Title: PP_2010, Cytochrome b561, Pseudomonas putida

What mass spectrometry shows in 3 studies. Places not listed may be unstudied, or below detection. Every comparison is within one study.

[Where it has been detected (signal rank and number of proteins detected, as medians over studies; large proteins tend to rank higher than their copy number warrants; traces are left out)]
* cultured cells | rank 1700 of 2600 (1 study)

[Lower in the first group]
* Pseudomonas putida KT2440 strain HGL0500 cultured in M9 glucose medium; isoprenol vs no isoprenol: quantified only in 0500 no isoprenol (n=3)
* Pseudomonas putida KT2440 engineered strain 2595; 48 h vs 8 h in deepwell plates: 2.6-fold (n=3)